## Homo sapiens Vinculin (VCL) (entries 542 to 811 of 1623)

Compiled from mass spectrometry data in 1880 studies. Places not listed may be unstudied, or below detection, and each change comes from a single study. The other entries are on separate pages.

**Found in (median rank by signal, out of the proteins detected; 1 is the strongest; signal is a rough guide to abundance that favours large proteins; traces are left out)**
- HaCaT cells: #210 of 2500 (9 studies, middle half 120 to 320)
- adipose-derived stem cells: #240 of 3100 (1 study)
- liver microtissues: #160 of 1300 (1 study)
- vagina (microbial community with Homo sapiens): #99 of 520 (1 study)
- esophagus: #230 of 2800 (6 studies, 67 to 560)
- lung alveoli: #180 of 1700 (1 study)
- trigeminal ganglion: #210 of 2300 (1 study)
- Huh7 xenograft tumor (Homo sapiens with Mus musculus): #290 of 4400 (1 study)
- KM12C cells: #360 of 6800 (1 study)
- mature monocyte-derived dendritic cells: #270 of 3800 (1 study)
- monocyte-derived macrophages: #260 of 3400 (11 studies, middle half 150 to 620)
- NT2 cells: #340 of 6100 (2 studies, 280 to 410)
- memory T cells: #330 of 5500 (1 study)
- THP-1 cells (Homo sapiens with Mycobacterium marinum): #240 of 3100 (1 study)
- jaw bone: #60 of 190 (1 study)
- monocyte-derived mature dendritic cells (Homo sapiens with Human alphaherpesvirus 1): #280 of 3900 (1 study)
- HCC38 cells: #140 of 960 (1 study)
- HPDE cells: #220 of 2500 (1 study)
- monocyte-derived mature dendritic cells (Homo sapiens with Human alphaherpesvirus 2): #280 of 3900 (1 study)
- exocrine pancreas: #340 of 5800 (2 studies, 270 to 420)
- pelvis: #330 of 5400 (1 study)
- ocular surface: #180 of 1600 (1 study)
- A431 cells: #360 of 6200 (4 studies, 270 to 750)
- KM12SM cells: #370 of 6700 (1 study)
- lung adenocarcinoma cells: #340 of 5600 (3 studies, 140 to 390)
- Flp-In T-REx 293 cells: #420 of 8300 (1 study)
- right atrial appendage: #290 of 3900 (1 study)
- PLB-985 cells: #350 of 5900 (1 study)
- T24 cells: #300 of 4400 (4 studies, 110 to 640)
- stratum corneum: #200 of 1800 (2 studies, 11 to 390)
- VL-17A cells: #360 of 6100 (1 study)
- SK-BR-3 cells: #350 of 5600 (3 studies, 38 to 480)
- pheochromocytoma cells: #290 of 3600 (1 study)
- BxPC-3 cells: #250 of 2800 (4 studies, 150 to 290)
- SNU-387 cells: #380 of 6300 (2 studies, 280 to 480)
- BEAS-2B cells: #240 of 2500 (3 studies, 120 to 420)
- SNU-475 cells: #150 of 1000 (1 study)
- CaOV3 cells: #340 of 5000 (1 study)
- mature monocyte-derived dendritic cells (Homo sapiens with human herpesvirus 1): #300 of 3800 (1 study)
- NCI-H292 cells: #220 of 2000 (1 study)
- ACH-3P cells: #250 of 2600 (1 study)
- medulloblastoma tumor: #440 of 8300 (1 study)
- trophectoderm-like cells: #450 of 8600 (1 study)
- Flp-In 293 cells: #430 of 7700 (1 study)
- dental pulp: #140 of 870 (1 study)
- AGS cells: #360 of 5300 (3 studies, 270 to 410)
- premotor cortex: #300 of 3700 (1 study)
- skull bone marrow: #330 of 4300 (1 study)
- bone marrow plasma cells: #330 of 4400 (2 studies, 30 to 630)
- articular chondrocytes: #310 of 4000 (2 studies, 170 to 460)
- perirhinal cortex: #350 of 4900 (1 study)
- hippocampus: #320 of 4200 (3 studies, 250 to 460)
- induced neurons: #380 of 5900 (5 studies, 120 to 760)
- hESC-derived organoids: #420 of 7200 (1 study)
- mature monocyte-derived dendritic cells (Homo sapiens with human herpesvirus 2): #310 of 3800 (1 study)
- JHOC-5 cells: #420 of 6900 (2 studies, 400 to 440)
- cortical organoids: #350 of 4800 (5 studies, 66 to 2100)
- 3D intestinal model (Homo sapiens with Entamoeba histolytica): #180 of 1200 (1 study)
- EOL-1 cells: #390 of 5900 (1 study)
- outer foreskin: #120 of 600 (1 study)
- HCC827 cells: #340 of 4500 (2 studies, 31 to 650)
- macrophages: #310 of 3600 (2 studies, 220 to 390)
- intestinal organoid monolayers (Homo sapiens with microbial community): #410 of 6300 (1 study)
- iPSC-derived neural stem cells (Homo sapiens with Dengue virus): #200 of 1500 (1 study)
- OVCAR-3 cells: #440 of 7300 (3 studies, 180 to 1300)
- sonicate fluid: #220 of 1900 (2 studies, 220 to 230)
- peripheral blood AML blasts: #390 of 5500 (1 study)
- BT-474 cells: #400 of 5800 (4 studies, 84 to 690)
- dermal interstitial fluid: #190 of 1300 (1 study)
- soleus muscle: #360 of 4700 (2 studies, 290 to 420)
- choroid plexus organoids: #420 of 6300 (1 study)
- liver spheroids: #320 of 3700 (2 studies, 110 to 530)
- pelvis bone marrow: #390 of 5500 (1 study)
- LS174T cells: #360 of 4700 (2 studies, 280 to 450)
- skeletal muscle: #240 of 2100 (17 studies, middle half 160 to 350)
- bile duct: #280 of 2800 (2 studies)
- HEK293T cells: #370 of 4900 (49 studies, middle half 160 to 530)
- mature scar: #200 of 1400 (1 study)
- cerebral arteries: #110 of 430 (1 study)
- WM239A cells: #450 of 7200 (1 study)
- epidermis of skin equivalent: #330 of 3700 (1 study)
- SW48 cells: #310 of 3400 (1 study)
- peritoneum: #97 of 320 (1 study)
- NUGC cells: #260 of 2200 (1 study)
- epidermal keratinocytes: #300 of 2900 (3 studies, 140 to 660)
- ileal surface epithelium: #180 of 1100 (1 study)
- THP-1 cells (Homo sapiens with Semliki Forest virus): #380 of 4900 (1 study)
- iPSC-derived neural stem cells: #210 of 1500 (1 study)
- gingival crevicular fluid (Homo sapiens with microbial community): #270 of 2500 (1 study)
- inner foreskin: #130 of 580 (1 study)
- Mast97 cells: #520 of 8700 (1 study)
- kidney stone: #110 of 400 (1 study)
- T47D cells: #360 of 4300 (8 studies, middle half 140 to 590)
- SU.86.86 cells: #500 of 7900 (1 study)
- surgical drain fluid: #230 of 1700 (1 study)
- colon organoids: #330 of 3300 (3 studies, 52 to 430)
- H441 cells: #490 of 7600 (3 studies, 440 to 690)
- NB4 cells: #400 of 4900 (2 studies, 140 to 660)
- gingival crevicular fluid: #170 of 880 (1 study)
- SIG-M5 cells: #440 of 5800 (1 study)
- right ventricle myocardium: #290 of 2600 (1 study)
- iPSC-derived neural stem cells (Homo sapiens with Zika virus): #220 of 1500 (1 study)
- 143B cells: #390 of 4500 (1 study)
- 22Rv1 cells: #410 of 5100 (9 studies, middle half 150 to 1100)
- HepAD38 cells: #390 of 4400 (1 study)
- outer annulus fibrosus: #230 of 1500 (1 study)
- HGEK-16 gingival keratinocytes (Homo sapiens with Aggregatibacter aphrophilus): #340 of 3300 (1 study)
- HEK293 cells: #430 of 5400 (53 studies, middle half 230 to 660)
- head and neck squamous cell carcinoma tumor: #560 of 9200 (1 study)
- RKO cells: #400 of 4700 (8 studies, middle half 340 to 490)
- SKM-1 cells: #460 of 6000 (1 study)
- HFE145 cells: #290 of 2400 (1 study)
- abdominal aorta: #150 of 600 (1 study)
- neural stem cell spheroids: #310 of 2600 (1 study)
- LNCaP cells: #420 of 5000 (8 studies, middle half 250 to 720)
- SW480 cells: #480 of 6500 (9 studies, middle half 280 to 600)
- monocytes (Homo sapiens with Zika virus): #320 of 2800 (1 study)
- HGEK-16 gingival keratinocytes (Homo sapiens with Aggregatibacter aphrophilus with Aggregatibacter actinomycetemcomitans): #350 of 3300 (1 study)
- blood: #180 of 950 (3 studies, 170 to 990)
- ovary: #360 of 3600 (2 studies, 260 to 460)
- entorhinal cortex: #420 of 4800 (1 study)
- vertebra bone marrow: #450 of 5400 (1 study)
- platelet-rich fibrin: #82 of 180 (1 study)
- CD3+ T cells: #340 of 3100 (1 study)
- MCF10A cells: #360 of 3400 (11 studies, middle half 150 to 410)
- NCI-H23 cells: #450 of 5400 (2 studies, 380 to 520)
- UT-7 cells: #470 of 5900 (1 study)
- OCI-AML5 cells: #470 of 5900 (1 study)
- A375 cells: #460 of 5600 (16 studies, middle half 190 to 800)
- cerebral organoids: #450 of 5400 (9 studies, middle half 300 to 640)
- Huh1 cells: #470 of 5900 (2 studies, 200 to 750)
- skin tumor: #500 of 6500 (1 study)
- peripheral blood leukocytes: #400 of 4100 (1 study)
- HepaRG cells: #290 of 2200 (3 studies, 160 to 680)
- RT-112 cells: #320 of 2600 (2 studies, 68 to 560)
- OE33 cells: #420 of 4600 (2 studies, 190 to 650)
- melanoma tumor: #330 of 2700 (1 study)
- melanoma: #540 of 7300 (3 studies, 120 to 1200)
- HGEK-16 gingival keratinocytes: #350 of 3100 (1 study)
- iPSC-derived midbrain progenitor cells: #520 of 6700 (1 study)
- maternal-fetal contact region: #220 of 1200 (1 study)
- OCI cells: #340 of 2900 (1 study)
- HEK293T cells (Homo sapiens with Human immunodeficiency virus 2): #180 of 820 (1 study)
- skeletal muscle fibers: #300 of 2200 (7 studies, 180 to 390)
- LGG275 astrocytoma cells: #470 of 5300 (1 study)
- cardiac microtissue: #370 of 3300 (1 study)
- upper respiratory tract swabs (Homo sapiens with Severe acute respiratory syndrome coronavirus 2): #220 of 1200 (1 study)
- Caco-2 cells: #440 of 4500 (7 studies, 83 to 1600)
- iPSC-derived macrophages: #440 of 4500 (4 studies, 270 to 1500)
- Huh-7 Lunet cells: #340 of 2700 (1 study)
- RH36 cells: #430 of 4300 (1 study)
- esophageal epithelium: #330 of 2500 (1 study)
- jejunal mucosa: #530 of 6400 (1 study)
- epithelial cells: #350 of 2900 (1 study)
- teratoma: #390 of 3400 (1 study)
- ML-2 cells: #520 of 5800 (1 study)
- N/TERT-1 keratinocytes: #560 of 6900 (1 study)
- AML blasts: #520 of 5800 (2 studies, 200 to 830)
- gastric tumor tissue: #260 of 1500 (1 study)
- bone marrow: #430 of 3800 (2 studies, 350 to 510)
- liver: #470 of 4700 (21 studies, middle half 290 to 710)
- pluripotent stem cell-derived neurons: #440 of 4100 (1 study)
- VM-Cub-1 cells: #340 of 2400 (1 study)
- neural progenitor cells: #440 of 4000 (6 studies, 140 to 1400)
- SK-MEL-2 cells: #570 of 6600 (1 study)
- glioblastoma stem cells: #380 of 2900 (2 studies, 85 to 680)
- hair shaft: #150 of 440 (1 study)
- MelJuSo cells: #500 of 5000 (2 studies, 180 to 830)
- prefrontal cortex: #510 of 5100 (2 studies, 230 to 790)
- type 1 skeletal muscle fibers: #310 of 1900 (1 study)
- oral squamous cell carcinoma: #480 of 4600 (1 study)
- olfactory bulb: #400 of 3000 (2 studies, 290 to 510)
- tonsil: #440 of 3600 (2 studies, 290 to 580)
- induced hepatocytes: #560 of 5900 (1 study)
- duodenum: #270 of 1300 (2 studies, 230 to 300)
- gastric tumor tissue immune cells: #300 of 1600 (1 study)
- colon cancer cells: #580 of 6100 (1 study)
- jejunal enteroids: #600 of 6700 (1 study)
- HGEK-16 gingival keratinocytes (Homo sapiens with Aggregatibacter actinomycetemcomitans): #430 of 3300 (1 study)
- SD-1 cells: #560 of 5700 (1 study)
- glioblastoma tumor: #420 of 3100 (1 study)
- naive B cells: #430 of 3300 (2 studies, 360 to 510)
- THP-1 cells: #500 of 4400 (20 studies, middle half 320 to 740)
- patient-derived tumoroids: #620 of 6600 (1 study)
- cartilage: #190 of 620 (1 study)
- leukemic stem/progenitor cells: #670 of 7800 (1 study)
- type 2 skeletal muscle fibers: #330 of 1900 (1 study)
- inner limiting membrane: #200 of 670 (1 study)
- hippocampal graft (Homo sapiens with Mus musculus): #680 of 7600 (1 study)
- kidney organoids: #490 of 3800 (2 studies, 240 to 730)
- OCI-AML2 cells: #570 of 5200 (2 studies, 330 to 810)
- K029A cells: #640 of 6600 (1 study)
- HD-MB03 cells: #520 of 4300 (2 studies, 180 to 850)
- epiretinal membrane: #270 of 1200 (1 study)
- MUTZ-3 cells: #520 of 4200 (1 study)
- low-grade serous ovarian cancer cells: #460 of 3400 (1 study)
- SEM cells: #720 of 8100 (1 study)
- HK-2 cells: #550 of 4600 (2 studies, 420 to 680)
- AML cells: #620 of 5800 (4 studies, 190 to 1400)
- alveolar type 2 epithelial cells: #420 of 2600 (1 study)
- HMy2.C1R cells: #720 of 7700 (1 study)
- HT-29 cells: #700 of 7100 (6 studies, 110 to 1100)
- sputum: #310 of 1400 (4 studies, 190 to 530)
- vertebral bone marrow: #230 of 760 (1 study)
- bronchoalveolar lavage fluid: #360 of 1800 (5 studies, 280 to 750)
- amnion: #380 of 2100 (1 study)
- tear fluid: #440 of 2700 (6 studies, 86 to 710)
- conventional CD4+ T cells: #460 of 3000 (1 study)
- skin organoid epidermis: #720 of 7100 (1 study)
- SH-SY5Y cells: #720 of 7000 (15 studies, middle half 470 to 940)
- KM12 cells: #640 of 5500 (2 studies, 180 to 1100)
- MKN45 cells: #430 of 2400 (1 study)
- HL-60 cells: #590 of 4600 (6 studies, 200 to 900)
- high-grade glioma: #510 of 3500 (2 studies, 480 to 540)
- SK-MEL-28 cells: #730 of 7000 (2 studies, 210 to 1200)
- MSTO-211H spheroids: #170 of 360 (1 study)
- saliva: #240 of 740 (13 studies, middle half 160 to 310)
- activated CD4+ T cells: #510 of 3400 (1 study)
- D283 Med cells: #860 of 9600 (1 study)
- SK-MEL-239 cells: #610 of 4700 (1 study)
- THP-1 macrophages: #560 of 4000 (10 studies, middle half 150 to 880)
- BPH1 cells: #350 of 1600 (1 study)
- drain fluid: #340 of 1500 (1 study)
- MCF-7 cells: #580 of 4200 (35 studies, middle half 340 to 970)
- MAST109 cells: #840 of 8700 (1 study)
- LN-229 cells: #400 of 2000 (2 studies, 230 to 570)
- mobilized peripheral blood CD34+ cells: #830 of 8300 (1 study)
- blood serum: #220 of 570 (4 studies, 150 to 280)
- brain: #610 of 4500 (4 studies, 390 to 1600)
- anterior lens capsule: #670 of 5500 (1 study)
- iPSC-derived skeletal muscle cells: #310 of 1200 (1 study)
- MOLM-13 cells: #640 of 4800 (4 studies, 340 to 730)
- air-liquid interface bronchial epithelial cultures (Homo sapiens with Rhinovirus C): #400 of 1900 (1 study)
- H1975 cells: #510 of 3000 (1 study)
- tear fluid and conjunctival cells: #310 of 1100 (1 study)
- tumor-associated macrophages: #640 of 4700 (2 studies, 210 to 1100)
- rectal cancer: #590 of 4000 (1 study)
- Purkinje cells: #550 of 3400 (1 study)
- HCT-15 cells: #750 of 5900 (2 studies, 220 to 1300)
- skeletal muscle interstitial fluid: #190 of 380 (1 study)
- bile: #440 of 2000 (2 studies, 370 to 520)
- retina: #630 of 4100 (2 studies, 330 to 930)
- kidney perfusate: #170 of 310 (1 study)
- JeKo-1 cells: #740 of 5500 (1 study)
- dorsolateral prefrontal cortex: #530 of 2800 (1 study)
- pluripotent stem cells: #750 of 5600 (1 study)
- iPSC-derived neurons: #820 of 6800 (6 studies, 240 to 1300)
- induced regulatory T cells: #590 of 3500 (1 study)
- HMEC-1 cells: #580 of 3300 (1 study)
- KCNR cells: #950 of 8700 (1 study)
- QH cells: #610 of 3500 (1 study)
- gingiva: #390 of 1400 (1 study)
- MDA-MB-415 cells: #650 of 4000 (1 study)
- NCI-H660 cells: #1000 of 9500 (1 study)
- CD8+ T cells: #510 of 2400 (4 studies, 380 to 1100)
- MV4-11 cells: #840 of 6300 (6 studies, 310 to 1100)
- T cells: #660 of 3900 (6 studies, 230 to 1100)
- small intestine epithelium: #320 of 890 (1 study)
- lens: #310 of 880 (2 studies, 260 to 360)
- intestine: #520 of 2400 (2 studies, 300 to 730)
- HEL cells: #790 of 5500 (1 study)
- KMS-34 cells: #730 of 4700 (1 study)
- naive T cells: #790 of 5400 (1 study)
- lung airway cells: #420 of 1500 (1 study)
- blood plasma: #250 of 530 (19 studies, middle half 220 to 330)
- lymphoma cell lines: #1100 of 9100 (1 study)
- HepG2 cells: #870 of 6000 (20 studies, middle half 400 to 1400)
- HCC1937 cells: #730 of 4100 (1 study)
- CD4+ T cells: #820 of 5200 (4 studies, 85 to 3800)
- OV231 cells: #970 of 7200 (1 study)